# Homo sapiens KALRN Kalirin

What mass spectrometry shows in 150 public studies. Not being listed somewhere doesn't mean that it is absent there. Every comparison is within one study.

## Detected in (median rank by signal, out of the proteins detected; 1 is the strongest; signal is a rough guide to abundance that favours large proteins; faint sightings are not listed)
* iPSC-derived neural cells  rank 640 of 8300 (1 study)
* blood platelets  rank 400 of 2600 (4 studies, 240 to 580)
* platelets  rank 480 of 3100 (7 studies, 380 to 860)
* hCMEC/D3 cells  rank 520 of 3200 (1 study)
* iPSC-derived neuronal cells  rank 920 of 7600 (1 study)
* pluripotent stem cell-derived neurons  rank 860 of 4100 (1 study)
* prefrontal cortex  rank 1200 of 8500 (1 study)
* induced neurons  rank 1300 of 6700 (4 studies, 740 to 1700)
* thrombus  rank 620 of 1200 (1 study)
* white matter  rank 1500 of 6900 (1 study)
* oocytes  rank 920 of 1900 (1 study)
* iPSC-derived neurons  rank 1900 of 6900 (5 studies, 680 to 3800)
* peripheral blood mononuclear cells  rank 2000 of 6300 (3 studies, 870 to 3700)
* skeletal muscle  rank 1900 of 5100 (1 study)
* subcutaneous adipose tissue  rank 1700 of 3900 (1 study)
* interventricular septum  rank 2100 of 5400 (1 study)
* dermal microvascular endothelial cells  rank 2300 of 6500 (1 study)
* intestinal organoid monolayers (Homo sapiens with microbial community)  rank 2300 of 6300 (1 study)
* D283 Med cells  rank 2900 of 9600 (1 study)
* hippocampal graft (Homo sapiens with Mus musculus)  rank 2600 of 7600 (1 study)
* intestinal epithelial cell monolayers  rank 2200 of 5500 (1 study)
* peripheral blood leukemia cells  rank 2300 of 5500 (1 study)
* iPSC-derived cortical neurons  rank 2500 of 5500 (2 studies, 1000 to 3900)
* MCF7 cells  rank 2800 of 6600 (5 studies, 380 to 5400)
* thoracic aorta  rank 2800 of 6800 (1 study)
* medulloblastoma tumor  rank 3100 of 8300 (1 study)
* Merkel cell carcinoma xenograft tumor (Homo sapiens with Mus musculus)  rank 3600 of 11000 (1 study)
* cortical organoids  rank 2600 of 5400 (2 studies, 2200 to 2900)
* soleus muscle  rank 2100 of 3600 (1 study)
* colon goblet cells  rank 3000 of 6800 (1 study)
* cerebral cortex  rank 2700 of 5500 (2 studies, 2000 to 3500)
* embryoid bodies  rank 2600 of 4700 (1 study)
* Caco-2 cells  rank 2600 of 4900 (4 studies, 1300 to 4500)
* temporal cortex  rank 2600 of 4800 (2 studies, 2200 to 3000)
* CA1 region of hippocampus  rank 2800 of 5300 (1 study)
* transplanted colon organoids  rank 3200 of 6700 (1 study)
* colorectal cancer organoids  rank 3100 of 6200 (1 study)
* liver  rank 3200 of 6300 (4 studies, 1300 to 4600)
* hippocampus  rank 2800 of 4700 (2 studies, 2600 to 3000)
* heart left ventricle  rank 3100 of 5500 (3 studies, 160 to 4700)
* KM12 cells  rank 3400 of 6700 (1 study)
* cerebellum  rank 2600 of 3900 (1 study)
* AsPC-1 cells  rank 3400 of 6700 (1 study)
* enteroids  rank 3400 of 6300 (1 study)
* medulloblastoma  rank 3800 of 7700 (2 studies, 3100 to 4500)
* colon  rank 2800 of 4300 (1 study)
* myocardium  rank 3400 of 6000 (1 study)
* HCT116 cells  rank 3700 of 6700 (3 studies, 2800 to 4900)
* perirhinal cortex  rank 3200 of 4900 (1 study)
* Caco-2 cells (Homo sapiens with Severe acute respiratory syndrome coronavirus 2)  rank 3600 of 5900 (2 studies, 2700 to 4500)
* KM12L4a cells  rank 3600 of 5600 (1 study)
* neutrophils  rank 3500 of 5000 (1 study)
* foreskin fibroblasts  rank 4200 of 7200 (1 study)
* iPSC-derived dopaminergic neurons  rank 4700 of 8800 (1 study)
* MAST109 cells  rank 4700 of 8700 (1 study)
* jejunal enterocytes  rank 4000 of 6200 (1 study)
* gastric cancer cell lines  rank 4500 of 7500 (1 study)
* cerebral organoids  rank 4400 of 7300 (2 studies, 4300 to 4600)
* KCNR cells  rank 4900 of 8700 (1 study)
* 2-cell embryo  rank 4100 of 6100 (1 study)
* RKO cells  rank 4400 of 7000 (1 study)
* patient-derived tumoroids  rank 4300 of 6600 (1 study)
* SW1463 cells  rank 5100 of 8600 (1 study)
* melanoma  rank 4700 of 7300 (1 study)
* cultured cancer cells  rank 5000 of 8300 (1 study)
* colorectal tumor  rank 5000 of 8000 (2 studies, 4100 to 5900)
* SH-SY5Y cells  rank 4800 of 7500 (3 studies, 540 to 4900)
* colon organoids  rank 4800 of 7500 (1 study)
* articular chondrocytes  rank 5000 of 7200 (1 study)
* LS1034 cells  rank 5200 of 7900 (1 study)
* HT-29 cells  rank 5800 of 9400 (2 studies, 5700 to 5900)
* Huh7 cells  rank 5600 of 8600 (2 studies, 4600 to 6600)
* HepG2 cells  rank 5600 of 8200 (3 studies, 2800 to 6500)
* SEM cells  rank 5500 of 8100 (1 study)
* MIA PaCa-2 cells  rank 5700 of 8600 (1 study)
* Mast97 cells  rank 5800 of 8700 (1 study)
* Flp-In T-REx 293 cells  rank 5800 of 8300 (1 study)
* lentoid bodies  rank 6000 of 8700 (1 study)
* head and neck squamous cell carcinoma tumor  rank 6200 of 9200 (1 study)

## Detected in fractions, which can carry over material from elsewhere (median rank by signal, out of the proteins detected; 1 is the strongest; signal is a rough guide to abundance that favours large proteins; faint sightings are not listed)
* HCC4018 cells, culture medium  rank 87 of 1500 (1 study)
* brain, sarkosyl-insoluble fraction  rank 190 of 2500 (1 study)
* angular gyrus, sarkosyl-insoluble fraction  rank 430 of 7500 (1 study)
* NCI-H2081 cells, culture medium  rank 240 of 1400 (1 study)
* MDA-MB-231 cells, mitochondria  rank 320 of 2100 (1 study)
* MCF-12F cells, mitochondria  rank 480 of 2100 (1 study)
* amniotic fluid, extracellular vesicles  rank 650 of 3400 (1 study)
* blood plasma, extracellular vesicles  rank 620 of 2700 (2 studies, 430 to 800)
* T47D cells, mitochondria  rank 570 of 2100 (1 study)
* cerebral cortex, synaptoneurosomes  rank 1200 of 5400 (1 study)

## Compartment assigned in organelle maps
* cytosol  iNeurons

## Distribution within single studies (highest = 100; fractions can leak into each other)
* stomach cancer cell lines 100, large intestine cancer cell lines 70, thyroid cancer cells 51, pancreas cancer cell lines 31, down to autonomic ganglia cancer cell lines 17
* MCF7 cells 100, LCC2 cells 58, HCC70 cells 51, HCC1569 cells 47, down to SK-BR-3 cells 19
* HCC1419 cells 100, MCF7 cells 86, T47D cells 34, MDA-MB-157 cells 26, down to SUM149PT cells 18
* MDA-MB-231 cells 100, BT-549 cells 76, SUM185PE cells 67, HCC2157 cells 66, down to MDA-MB-453 cells 49
* embryoid bodies 100, foreskin fibroblasts 34, embryonic stem cells 30
* CCRF-SB cells 100, 697 cells 71, HPB-ALL cells 56, KOPN-8 cells 53, down to MOLT-4 cells 7
* adipocytes 100, white adipose tissue 88, stromal vascular fraction 50
* AsPC-1 cells 100, MIA PaCa-2 cells 19, PANC-1 cells 19, HPAC cells 16, down to SW1990 cells 3

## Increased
* 20 µM E2 vs untreated — human BT474 breast cancer cells — 1.7x (n=4)
* differentiated cells vs stem cells — differentiated epithelial cells of human colon organoids grown in vitro vs stem cells of human colon organoids grown in vitro — 1.6x (n=3)
* cortical organoids (IDMA medium) vs undifferentiated iPSCs — 10-week cortical organoids differentiated from human induced pluripotent stem cells vs human induced pluripotent stem cells (UCLiOO017-A-1 line) — quantified only in IDMA organoid (n=3)
* cortical organoids (BrainPhys medium) vs undifferentiated iPSCs — 10-week cortical organoids differentiated from human induced pluripotent stem cells vs human induced pluripotent stem cells (UCLiOO017-A-1 line) — quantified only in BrainPhys organoid (n=3)
* 14 days of differentiation (PBS) vs undifferentiated — human neural stem cells differentiated in culture for 14 days vs human neural stem cells in culture — 2.5x (n=3)
* embryoid body differentiation vs undifferentiated stem cells — embryoid bodies differentiated from human HS980 embryonic stem cells vs human HS980 embryonic stem cells — 3.2x (n=3)
* hypoxia (1% O2, 1 week) vs normoxia (21% O2) — human HEK293 wild-type cells — 1.7x (n=3)
* induced hepatocytes vs iPSCs, both control — induced hepatocytes differentiated from human iPSCs in culture vs human induced pluripotent stem cells — quantified only in iHep control (n=5)
* Ngn2-induced neurons (18 days) vs hiPSCs — human hiPSC-derived Ngn2-induced neurons vs human hiPSCs — 63x (n=2)
* day 1 vs day 0 of neuronal differentiation — H9 human embryonic stem cells differentiating into induced neurons by NGN2 induction — 1.9x (n=2)
* day 2 vs day 0 of neuronal differentiation — H9 human embryonic stem cells differentiating into induced neurons by NGN2 induction — 3.1x (n=2)
* day 4 vs day 0 of neuronal differentiation — H9 human embryonic stem cells differentiating into induced neurons by NGN2 induction — 6.2x (n=2)
* day 6 vs day 0 of neuronal differentiation — H9 human embryonic stem cells differentiating into induced neurons by NGN2 induction — 12x (n=2); this study has 3 more such comparisons
* 9 days of differentiation vs undifferentiated iPSCs — human iPSC-derived NGN2-induced glial-free excitatory neurons (igNeurons) differentiated from iPSCs — 7.7x (n=3)
* day 40 neurons vs undifferentiated iPSCs — human iPSC-derived NGN2-induced glial-free excitatory neurons (igNeurons) differentiated from iPSCs — 4.8x (n=3)
* day 7 of neuronal induction vs undifferentiated iPSCs — human iPSC-derived cells carrying doxycycline-inducible NGN2, cultured feeder-free — 18x (n=3)
* day 14 of neuronal induction vs undifferentiated iPSCs — human iPSC-derived cells carrying doxycycline-inducible NGN2, cultured feeder-free — 17x (n=3)
* day 60 vs day 5 of maturation, cTnC D65A mutant — human iPSC-derived cardiomyocytes — 6.3x (n=3)
* day 17 of differentiation vs day 0 — human induced pluripotent stem cells differentiated into keratinocytes in culture — quantified only in Day 17 (n=5)
* day 7 of neuronal differentiation vs undifferentiated iPSCs — human KOLF2.1J iPSCs differentiated into neurons in culture — 15x (n=5)
* day 10 of neuronal differentiation vs undifferentiated iPSCs — human KOLF2.1J iPSCs differentiated into neurons in culture — 15x (n=5)
* day 14 of neuronal differentiation vs undifferentiated iPSCs — human KOLF2.1J iPSCs differentiated into neurons in culture — 13x (n=5)
* day 21 of neuronal differentiation vs undifferentiated iPSCs — human KOLF2.1J iPSCs differentiated into neurons in culture — 9.8x (n=5)
* day 28 of neuronal differentiation vs undifferentiated iPSCs — human KOLF2.1J iPSCs differentiated into neurons in culture — 8x (n=5)
* day 5 vs day 0 of doxycycline-induced NGN3 differentiation — human NGN3-inducible iPSC-derived neurons (NGN3m line) differentiated in culture — quantified only in Day 5 (n=3)
* day 5 vs day 3 of doxycycline-induced NGN3 differentiation — human NGN3-inducible iPSC-derived neurons (NGN3m line) differentiated in culture — 2.8x (n=3)
* day 13 of differentiation vs day 0 iPSCs — human Ff-I01 iPSCs differentiated into hepatocyte-like cells in 2D culture — 4.1x (n=3)
* day 17 of differentiation vs day 0 iPSCs — human Ff-I01 iPSCs differentiated into hepatocyte-like cells in 2D culture — 7.3x (n=2)
* day 21 of differentiation vs day 0 iPSCs — human Ff-I01 iPSCs differentiated into hepatocyte-like cells in 2D culture — 5.9x (n=3)
* MYLIP knockdown vs non-targeting control — lysosomes isolated by Lyso-IP from human K562 CRISPRi cells (total lysosomal extract) — 1.4x (n=3)
* ATP6V1E1 knockdown vs non-targeting control — lysosomes isolated by Lyso-IP from human K562 CRISPRi cells (total lysosomal extract) — 1.9x (n=3)
* day 15 of differentiation vs day 0, wild type — human LUHMES cells differentiated towards neurons in culture — 6.1x (n=3)
* differentiation time point 10 vs time point 1 — human iPSC-derived patterned motor neurons — 4.2x (n=2)
* day 3 vs day 0 of neuronal induction, 2D culture — human ReNcell neural stem cells differentiated into neurons — 2.6x (n=2)
* day 8 vs day 0 of neuronal induction, 2D culture — human ReNcell neural stem cells differentiated into neurons — 2.2x (n=2)
* day 18 vs day 0 of neuronal induction, 2D culture — human ReNcell neural stem cells differentiated into neurons — 2.6x (n=2)
* 10 µM TCBPA vs DMSO (8 days) — in vitro differentiated human SGBS adipocytes — 1.5x (n=4)
* differentiated vs undifferentiated, wild type — human SH-SY5Y neuroblastoma cells — 4.5x (n=3)
* reconditioning with whole blood vs decellularized — tissue-engineered human veins — 1.7x (n=15)

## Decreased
* alpha variant SARS-CoV-2 (7 days) vs not infected — human Calu-3 lung adenocarcinoma cells — 1.6x (n=3)
* embryoid body differentiation vs undifferentiated stem cells — embryoid bodies differentiated from human H9 embryonic stem cells vs human H9 embryonic stem cells — 1.4x (n=3)
* gefitinib-resistant HCC827/GR vs parental HCC827 — human HCC827 lung adenocarcinoma cells — quantified only in HCC827 parental (n=3)
* MARCHF6 knockout vs non-targeting control — human HEK293T cells — 1.6x (n=3)
* MERS-CoV infection (24 h) vs mock — human Huh7 hepatoma cells — 1.4x (n=3)
* HTT antisense oligonucleotide vs non-targeting control antisense oligonucleotide — human iPSC-derived cortical neurons — 2.2x (n=5)
* fragile X syndrome vs control — neurons differentiated from human pluripotent stem cells — 1.6x (n=4)
* CTCF degradation by IAA (12 h) vs untreated — human SEM B-cell acute lymphoblastic leukemia cells carrying an auxin-inducible degron on CTCF — 1.3x (n=3)
* CTCF degradation by IAA (24 h) vs untreated — human SEM B-cell acute lymphoblastic leukemia cells carrying an auxin-inducible degron on CTCF — 1.7x (n=3)
* CTCF degradation by IAA (48 h) vs untreated — human SEM B-cell acute lymphoblastic leukemia cells carrying an auxin-inducible degron on CTCF — 2.1x (n=3)
* retinoic acid in 3% FBS for 6 days vs undifferentiated — human SH-SY5Y neuroblastoma cells — 3.4x (n=3)
* differentiation for 10 days vs undifferentiated, wild type — human SH-SY5Y neuroblastoma cells — 2x (n=3)
* semantic dementia vs non-demented controls — laser-microdissected grey matter of temporal cortex from human post-mortem brain — 1.6x (n=22)
* TBXT-inhibiting DARPin D4 vs control DARPin E3_5, both with IGFBP3 knockout — human UM-Chor1 chordoma cells expressing Cas9 — 1.9x (n=3)

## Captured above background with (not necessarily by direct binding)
* PLK1-3HA pull-down vs control pull-down — anti-HA pull-downs from human cultured cells arrested in mitosis with nocodazole and treated with BI-2536 — quantified only in PLK1-3HA (n=6)

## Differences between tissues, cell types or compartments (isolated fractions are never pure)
* primary adipocytes vs stromal vascular fraction — Homo sapiens — 1.7x higher (n=7)
* neurites vs somata, wild-type ZNF804A — Homo sapiens iPSC-derived cortical neurons — 1.8x higher (n=5)
* whole adipose tissue vs stromal vascular fraction — Homo sapiens — 1.6x higher (n=7)

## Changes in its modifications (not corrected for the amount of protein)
* S1713 phosphorylation (O60229): 10% serum (10 min) vs untreated — human ML-1 cells — 31x lower (n=4)
* S1750 phosphorylation (O60229): CRP-XL (10 µg/ml, 5 min) vs resting — washed blood platelets from healthy adult volunteers — 1.3x higher (n=5)
* S1753 phosphorylation (O60229): CRP-XL (10 µg/ml, 5 min) vs resting — washed blood platelets from healthy adult volunteers — 2.2x higher (n=5)
* S1753 phosphorylation (O60229): 10% serum (10 min) vs untreated — human ML-1 cells — 2.7x higher (n=4)
* S1756 phosphorylation (O60229): CRP-XL (10 µg/ml, 5 min) vs resting — washed blood platelets from healthy adult volunteers — 1.9x lower (n=5)
* S1756 phosphorylation (O60229): 10% serum (10 min) vs untreated — human BT-474 cells — 50x higher (n=4)
* S1773 phosphorylation (O60229): 10% serum (10 min) vs untreated — human cardiac myocytes (HCM) in culture — 2.4x lower (n=4)
* S1773 phosphorylation (O60229): 10% serum (10 min) vs untreated — human HaCaT cells — 3.4x lower (n=4)
* S1773 phosphorylation (O60229): 10% serum (10 min) vs untreated — human ML-1 cells — 1.8x lower (n=4)
* S1773 phosphorylation (O60229): vvDD-IL2 vaccinia virus infection vs mock — human PANC-1 pancreatic carcinoma cells — 1.4x lower (n=4)
* S1799 phosphorylation (O60229): CRP-XL (10 µg/ml, 5 min) vs resting — washed blood platelets from healthy adult volunteers — 1.3x lower (n=5)
* S1799 phosphorylation (O60229): tamoxifen-resistant (TAMR) vs parental, both serum-starved and unstimulated — human MCF7 breast cancer cells — 3.9x lower (n=3)
* S1799 phosphorylation (O60229): cisplatin for 24 h vs untreated, V5 control cells — human OVCAR5 ovarian cancer cells — quantified only in V5 untreated (n=4)
* S1817 phosphorylation (O60229): CRP-XL (10 µg/ml, 5 min) vs resting — washed blood platelets from healthy adult volunteers — 1.4x lower (n=5)
* S1817 phosphorylation (O60229): 10% serum (10 min) vs untreated — human ML-1 cells — 7.3x lower (n=4)
* S1897 phosphorylation (O60229): 10% serum (10 min) vs untreated — human ML-1 cells — 1.5x higher (n=4)
* S2262 phosphorylation (O60229): 10% serum (10 min) vs untreated — human ML-1 cells — 3.8x lower (n=4)
* T1913 phosphorylation (O60229): 10% serum (10 min) vs untreated — human BT-474 cells — 1.8x lower (n=4)
* T1913 phosphorylation (O60229): 10% serum (10 min) vs untreated — human DLD-1 cells — 1.8x lower (n=4)
* T1913 phosphorylation (O60229): 10% serum (10 min) vs untreated — human ML-1 cells — 1.5x lower (n=4)
* T1913 phosphorylation (O60229): LB-100 (4 µM, 12 h) vs untreated — human SW-480 colorectal adenocarcinoma cells — 1.8x lower (n=4)
* Y2302 phosphotyrosine (O60229): ETC-159 (56 h) vs vehicle — orthotopic xenograft tumours of human HPAF-II pancreatic cancer cells in NSG mice — 1.9x higher (n=5)